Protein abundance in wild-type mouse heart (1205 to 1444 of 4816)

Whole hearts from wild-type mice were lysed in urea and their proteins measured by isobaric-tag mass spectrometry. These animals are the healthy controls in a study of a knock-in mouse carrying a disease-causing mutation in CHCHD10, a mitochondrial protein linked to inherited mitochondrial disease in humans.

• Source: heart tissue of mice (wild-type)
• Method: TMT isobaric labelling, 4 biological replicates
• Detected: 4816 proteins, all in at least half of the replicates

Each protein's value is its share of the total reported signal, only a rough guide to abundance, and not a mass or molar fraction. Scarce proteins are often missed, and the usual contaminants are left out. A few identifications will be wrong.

rank	gene name	name	amount (ppm)
1205	mt-Nd2	NADH-ubiquinone oxidoreductase chain 2	69
1206	Myot	Myotilin	69
1207	Caprin1	Caprin-1	69
1208	Arpc3	Actin-related protein 2/3 complex subunit 3	69
1209	Actr1a	Alpha-centractin	69
1210	Tra2b	Transformer-2 protein homolog beta	69
1211	Ruvbl2	RuvB-like 2	69
1212	Igf2r	Cation-independent mannose-6-phosphate receptor	69
1213	Mif	Macrophage migration inhibitory factor	69
1214	Tnr	Tenascin-R	68
1215	Ak4	Adenylate kinase 4, mitochondrial	68
1216	Atp6v0d1	V-type proton ATPase subunit d 1	68
1217	Iscu	Iron-sulfur cluster assembly enzyme ISCU	68
1218	Eif1ax	Eukaryotic translation initiation factor 1A, X-chromosomal	68
1219	Nrap	Nebulin-related-anchoring protein	68
1220	Chchd6	MICOS complex subunit Mic25	68
1221	Capns1	Calpain small subunit 1	68
1222	Copa	Coatomer subunit alpha	68
1223	Mapre3	Microtubule-associated protein RP/EB family member 3	68
1224	Rtn4	Reticulon-4	68
1225	Osbp	Oxysterol-binding protein 1	67
1226	Eif3l	Eukaryotic translation initiation factor 3 subunit L	67
1227	Ppp1r3a	Protein phosphatase 1 regulatory subunit 3A	67
1228	Pcbd2	Pterin-4-alpha-carbinolamine dehydratase 2	67
1229	Cavin3	Caveolae-associated protein 3	67
1230	Pak2	Serine/threonine-protein kinase PAK 2	67
1231	Fundc2	FUN14 domain-containing protein 2	67
1232	Tmed4	Transmembrane emp24 domain-containing protein 4	67
1233	Ubap2l	Ubiquitin-associated protein 2-like	67
1234	Fahd2a	Oxaloacetate tautomerase Fahd2a, mitochondrial	67
1235	Fahd1	Oxaloacetate tautomerase FAHD1, mitochondrial	67
1236	Fus	RNA-binding protein FUS	66
1237	Synpo2	Synaptopodin-2	66
1238	Crmp1	Dihydropyrimidinase-related protein 1	66
1239	Cbr1	Carbonyl reductase [NADPH] 1	66
1240	Psmd8	26S proteasome non-ATPase regulatory subunit 8	66
1241	Slc25a22	Mitochondrial glutamate carrier 1	66
1242	Metap2	Methionine aminopeptidase 2	66
1243	S100a11	Protein S100-A11	66
1244	Rps20	Small ribosomal subunit protein uS10	66
1245	Acsf3	Malonate--CoA ligase ACSF3, mitochondrial	66
1246	Gnb2	Guanine nucleotide-binding protein G(I)/G(S)/G(T) subunit beta-2	66
1247	Clint1	Clathrin interactor 1	66
1248	Fbln5	Fibulin-5	66
1249	Rps23	Small ribosomal subunit protein uS12	66
1250	Scfd1	Sec1 family domain-containing protein 1	66
1251	Prkag1	5'-AMP-activated protein kinase subunit gamma-1	65
1252	Glo1	Lactoylglutathione lyase	65
1253	Serpinb6b	NK13	65
1254	Cbr2	Carbonyl reductase [NADPH] 2	65
1255	C8b	Complement component C8 beta chain	65
1256	Prps1	Ribose-phosphate pyrophosphokinase 1	65
1257	Vps13c	Intermembrane lipid transfer protein VPS13C	65
1258	Slc27a1	Long-chain fatty acid transport protein 1	65
1259	Trip10	Cdc42-interacting protein 4	65
1260	Arpc5l	Actin-related protein 2/3 complex subunit 5-like protein	65
1261	Bag6	Large proline-rich protein BAG6	65
1262	Palm	Paralemmin-1	65
1263	Hspa12a	Heat shock 70 kDa protein 12A	65
1264	Slc12a7	Solute carrier family 12 member 7	65
1265	Ptma	Prothymosin alpha	65
1266	Mgll	Monoglyceride lipase	65
1267	Ruvbl1	RuvB-like 1	65
1268	Ctnnb1	Catenin beta-1	65
1269	Pgd	6-phosphogluconate dehydrogenase, decarboxylating	64
1270	Sbds	Ribosome maturation protein SBDS	64
1271	Agk	Acylglycerol kinase, mitochondrial	64
1272	Cops2	COP9 signalosome complex subunit 2	64
1273	Pank4	4'-phosphopantetheine phosphatase	64
1274	Rab21	Ras-related protein Rab-21	64
1275	Bckdk	Branched-chain alpha-ketoacid dehydrogenase kinase	64
1276	Bcap31	B-cell receptor-associated protein 31	64
1277	Tmed9	Transmembrane emp24 domain-containing protein 9	64
1278	Nedd4	E3 ubiquitin-protein ligase NEDD4	64
1279	Eif4g2	Eukaryotic translation initiation factor 4 gamma 2	64
1280	Mmaa	Methylmalonic aciduria type A homolog, mitochondrial	64
1281	Micos10	MICOS complex subunit Mic10	64
1282	Mcat	Malonyl-CoA-acyl carrier protein transacylase, mitochondrial	64
1283	Ssb	Lupus La protein homolog	64
1284	Psmd9	26S proteasome non-ATPase regulatory subunit 9	64
1285	Syt1	Synaptotagmin-1	64
1286	Ppm1a	Protein phosphatase 1A	64
1287	Mrpl1	Large ribosomal subunit protein uL1m	64
1288	Usp9x	Ubiquitin carboxyl-terminal hydrolase 9X	64
1289	Pex19	Peroxisomal biogenesis factor 19	63
1290	Eif3m	Eukaryotic translation initiation factor 3 subunit M	63
1291	Rpl36	Large ribosomal subunit protein eL36	63
1292	Spag9	C-Jun-amino-terminal kinase-interacting protein 4	63
1293	Ptges3	Prostaglandin E synthase 3	63
1294	Mrrf	Ribosome-recycling factor, mitochondrial	63
1295	Ppp6c	Serine/threonine-protein phosphatase 6 catalytic subunit	63
1296	Nrgn	Neurogranin	63
1297	Celf2	CUGBP Elav-like family member 2	63
1298	Coro1b	Coronin-1B	63
1299	Fam210a	Protein FAM210A	63
1300	Gmps	GMP synthase [glutamine-hydrolyzing]	63
1301	Ptgr3	Prostaglandin reductase-3	63
1302	Cops6	COP9 signalosome complex subunit 6	63
1303	Eif3g	Eukaryotic translation initiation factor 3 subunit G	63
1304	Rras	Ras-related protein R-Ras	63
1305	Psme2	Proteasome activator complex subunit 2	63
1306	Crym	Ketimine reductase mu-crystallin	63
1307	Sh3glb2	Endophilin-B2	62
1308	Rdh14	Retinol dehydrogenase 14	62
1309	Ccdc124	Coiled-coil domain-containing protein 124	62
1310	Hpcal1	Hippocalcin-like protein 1	62
1311	Vps26a	Vacuolar protein sorting-associated protein 26A	62
1312	Psmb4	Proteasome subunit beta type-4	62
1313	Tf	Serotransferrin	62
1314	Blvra	Biliverdin reductase A	62
1315	Cspg4	Chondroitin sulfate proteoglycan 4	62
1316	Glrx	Glutaredoxin-1	62
1317	Pfn2	Profilin-2	62
1318	Nucks1	Nuclear ubiquitous casein and cyclin-dependent kinase substrate 1	62
1319	Rab1b	Ras-related protein Rab-1B	62
1320	Eftud2	116 kDa U5 small nuclear ribonucleoprotein component	62
1321	Mpi	Mannose-6-phosphate isomerase	61
1322	Poldip2	Polymerase delta-interacting protein 2	61
1323	Mrpl44	Large ribosomal subunit protein mL44	61
1324	Ptprz1	Receptor-type tyrosine-protein phosphatase zeta	61
1325	Gmpr	GMP reductase 1	61
1326	Apmap	Adipocyte plasma membrane-associated protein	61
1327	Eif5	Eukaryotic translation initiation factor 5	61
1328	Napg	Gamma-soluble NSF attachment protein	61
1329	Myzap	Myocardial zonula adherens protein	61
1330	Mrps23	Small ribosomal subunit protein mS23	60
1331	Ecsit	Evolutionarily conserved signaling intermediate in Toll pathway, mitochondrial	60
1332	Iqgap1	Ras GTPase-activating-like protein IQGAP1	60
1333	Tbcb	Tubulin-folding cofactor B	60
1334	Purb	Transcriptional regulator protein Pur-beta	60
1335	Serpina3n	Serine protease inhibitor A3N	60
1336	Pck2	Phosphoenolpyruvate carboxykinase [GTP], mitochondrial	60
1337	Cdh2	Cadherin-2	60
1338	Gsta4	Glutathione S-transferase A4	60
1339	Bag2	BAG family molecular chaperone regulator 2	60
1340	Pkp2	Plakophilin-2	60
1341	Tmpo	Lamina-associated polypeptide 2, isoforms beta/delta/epsilon/gamma	60
1342	Nmt1	Glycylpeptide N-tetradecanoyltransferase 1	60
1343	Stat5b	Signal transducer and activator of transcription 5B	59
1344	Ddah1	N(G),N(G)-dimethylarginine dimethylaminohydrolase 1	59
1345	Rab35	Ras-related protein Rab-35	59
1346	Ppp1r12a	Protein phosphatase 1 regulatory subunit 12A	59
1347	Ilkap	Integrin-linked kinase-associated serine/threonine phosphatase 2C	59
1348	Sec23a	Protein transport protein Sec23A	59
1349	Cotl1	Coactosin-like protein	59
1350	Lta4h	Leukotriene A-4 hydrolase	59
1351	Mars1	Methionine--tRNA ligase, cytoplasmic	59
1352	Sirt5	NAD-dependent protein deacylase sirtuin-5, mitochondrial	59
1353	Ranbp1	Ran-specific GTPase-activating protein	59
1354	S100a10	Protein S100-A10	59
1355	Scg2	Secretogranin-2	59
1356	Map3k20	Mitogen-activated protein kinase kinase kinase 20	59
1357	Vps25	Vacuolar protein-sorting-associated protein 25	59
1358	Vbp1	Prefoldin subunit 3	59
1359	Ampd3	AMP deaminase 3	59
1360	Napb	Beta-soluble NSF attachment protein	59
1361	Tinagl1	Tubulointerstitial nephritis antigen-like	58
1362	Abcb10	ATP-binding cassette sub-family B member 10, mitochondrial	58
1363	Xpo1	Exportin-1	58
1364	Podxl	Podocalyxin	58
1365	Taco1	Translational activator of cytochrome c oxidase 1	58
1366	Rab18	Ras-related protein Rab-18	58
1367	Farsb	Phenylalanine--tRNA ligase beta subunit	58
1368	Hnrnpr	Heterogeneous nuclear ribonucleoprotein Q	58
1369	Rock1	Rho-associated protein kinase 1	58
1370	Pdk4	[Pyruvate dehydrogenase (acetyl-transferring)] kinase isozyme 4, mitochondrial	58
1371	Prelp	Prolargin	58
1372	Gbe1	1,4-alpha-glucan-branching enzyme	58
1373	Ghitm	Growth hormone-inducible transmembrane protein	58
1374	Kpna3	Importin subunit alpha-4	58
1375	Atox1	Copper transport protein ATOX1	58
1376	Acacb	Acetyl-CoA carboxylase 2	58
1377	Psmb1	Proteasome subunit beta type-1	58
1378	Atic	Bifunctional purine biosynthesis protein ATIC	58
1379	Impa1	Inositol monophosphatase 1	57
1380	G3bp2	Ras GTPase-activating protein-binding protein 2	57
1381	Smim20	Small integral membrane protein 20	57
1382	Vat1	Synaptic vesicle membrane protein VAT-1 homolog	57
1383	Lypla1	Acyl-protein thioesterase 1	57
1384	Fhl1	Four and a half LIM domains protein 1	57
1385	Ogn	Mimecan	57
1386	Dap3	Small ribosomal subunit protein mS29	57
1387	Aldh18a1	Delta-1-pyrroline-5-carboxylate synthase	57
1388	Oxsm	3-oxoacyl-[acyl-carrier-protein] synthase, mitochondrial	57
1389	Ddx17	Probable ATP-dependent RNA helicase DDX17	57
1390	Sec31a	Protein transport protein Sec31A	57
1391	Hint1	Adenosine 5'-monophosphoramidase HINT1	57
1392	Nlrx1	NLR family member X1	57
1393	Cul3	Cullin-3	57
1394	Csnk2a1	Casein kinase II subunit alpha	57
1395	Serpina1e	Alpha-1-antitrypsin 1-5	57
1396	Anpep	Aminopeptidase N	57
1397	Fars2	Phenylalanine--tRNA ligase, mitochondrial	57
1398	RTRAF	RNA transcription, translation and transport factor protein	57
1399	Pfdn1	Prefoldin subunit 1	57
1400	Gsk3b	Glycogen synthase kinase-3 beta	57
1401	Coa3	Cytochrome c oxidase assembly factor 3 homolog, mitochondrial	57
1402	Hars1	Histidine--tRNA ligase, cytoplasmic	56
1403	Hint2	Adenosine 5'-monophosphoramidase HINT2	56
1404	Ndufaf3	NADH dehydrogenase [ubiquinone] 1 alpha subcomplex assembly factor 3	56
1405	Rpl34	Large ribosomal subunit protein eL34	56
1406	Synpo	Synaptopodin	56
1407	Eif4a3	Eukaryotic initiation factor 4A-III	56
1408	Rpl27	Large ribosomal subunit protein eL27	56
1409	Dhrs1	Dehydrogenase/reductase SDR family member 1	56
1410	Hint3	Adenosine 5'-monophosphoramidase HINT3	56
1411	Ap1m1	AP-1 complex subunit mu-1	56
1412	Cdc42	Cell division control protein 42 homolog	56
1413	Gss	Glutathione synthetase	56
1414	Niban1	Protein Niban 1	56
1415	Nmnat3	Nicotinamide/nicotinic acid mononucleotide adenylyltransferase 3	56
1416	Marcks	Myristoylated alanine-rich C-kinase substrate	56
1417	Htatip2	Protein HTATIP2	56
1418	Cul2	Cullin-2	56
1419	Tsfm	Elongation factor Ts, mitochondrial	55
1420	Itga6	Integrin alpha-6	55
1421	Tppp3	Tubulin polymerization-promoting protein family member 3	55
1422	Ppid	Peptidyl-prolyl cis-trans isomerase D	55
1423	Esd	S-formylglutathione hydrolase	55
1424	Apoc1	Apolipoprotein C-I	55
1425	Synj2bp	Synaptojanin-2-binding protein	55
1426	Ipo7	Importin-7	55
1427	Klc1	Kinesin light chain 1	55
1428	Ftl1	Ferritin light chain 1	55
1429	Cst3	Cystatin-C	55
1430	Plxnb2	Plexin-B2	55
1431	Sarnp	SAP domain-containing ribonucleoprotein	55
1432	Igbp1	Immunoglobulin-binding protein 1	55
1433	Slc3a2	Amino acid transporter heavy chain SLC3A2	55
1434	Zc3h15	Zinc finger CCCH domain-containing protein 15	55
1435	Tom1l2	TOM1-like protein 2	55
1436	Dnajc8	DnaJ homolog subfamily C member 8	55
1437	Uso1	General vesicular transport factor p115	55
1438	Serpina1d	Alpha-1-antitrypsin 1-4	55
1439	Ca1	Carbonic anhydrase 1	55
1440	Mecp2	Methyl-CpG-binding protein 2	54
1441	Srrt	Serrate RNA effector molecule homolog	54
1442	Eif3d	Eukaryotic translation initiation factor 3 subunit D	54
1443	Phgdh	D-3-phosphoglycerate dehydrogenase	54
1444	Tardbp	TAR DNA-binding protein 43	54